**Arabidopsis thaliana EDS1 (Protein EDS1)**

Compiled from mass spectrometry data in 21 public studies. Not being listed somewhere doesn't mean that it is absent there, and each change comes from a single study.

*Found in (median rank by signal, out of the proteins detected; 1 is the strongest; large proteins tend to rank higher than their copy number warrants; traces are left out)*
- leaf | no. 1600 of 4300 (1 study)
- root | no. 2300 of 6600 (5 studies, 1800 to 4000)
- leaf epidermis (Arabidopsis thaliana with Fusarium graminearum) | no. 1800 of 3600 (1 study)
- whole plant | no. 2700 of 6500 (3 studies, 2000 to 5300)
- shoot | no. 2900 of 6100 (2 studies, 2000 to 3800)
- leaf epidermis | no. 2300 of 3700 (1 study)
- seedling | no. 3500 of 5500 (4 studies, 2900 to 4300)

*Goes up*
- leaves of mature rosette of Arabidopsis thaliana; ciaf1-1 mutant vs wild type Col-0: 1.4× (n=2)
- leaves of 28-day-old Arabidopsis thaliana plants; pNHP1 line vs wild type: 10× (n=3)
- leaves of 28-day-old Arabidopsis thaliana plants; pNHP2 line vs wild type: 9.9× (n=3)
- 12-day-old Arabidopsis thaliana seedlings; snap33-1 mutant vs wild type: 2.6× (n=3)
- whole Arabidopsis thaliana plants; var1-1 mutant vs wild type, under cold stress at 12 °C: 5.2× (n=3)
- Arabidopsis thaliana Col-0 plants; nitrogen starvation vs control with nitrogen: 3.5× (n=4)
- Arabidopsis thaliana plants; nitrogen starvation vs control with nitrogen, in atg5 knockout: 1.9× (n=4)
- Arabidopsis thaliana plants; nitrogen starvation vs control with nitrogen, in atg7 knockout: 3.2× (n=4)
- Arabidopsis thaliana plants; nitrogen starvation vs control with nitrogen, in atg8 nine-gene mutant: 3.1× (n=4)

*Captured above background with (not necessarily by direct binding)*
- anti-GFP pull-downs from nuclei-enriched leaf fractions of Arabidopsis thaliana plants infiltrated with Pseudomonas syringae pv. tomato DC3000 avrRps4; EDS1-YFP pull-down vs TRB1-GFP pull-down: 1300× (n=4)
- GFP-trap pull-downs from rosette leaves of Arabidopsis thaliana 6 h after Pf0-1 avrRps4 infiltration; YFP-PAD4 pull-down vs YFP alone: 140× (n=4)
- GFP-trap pull-downs from rosette leaves of Arabidopsis thaliana 6 h after Pf0-1 avrRps4 infiltration; SAG101-YFP pull-down vs YFP alone: 240× (n=4)
- click-enriched newly synthesized proteins from Arabidopsis thaliana seedlings; AHA-labelled click enrichment vs no-AHA control: 2.9× (n=4)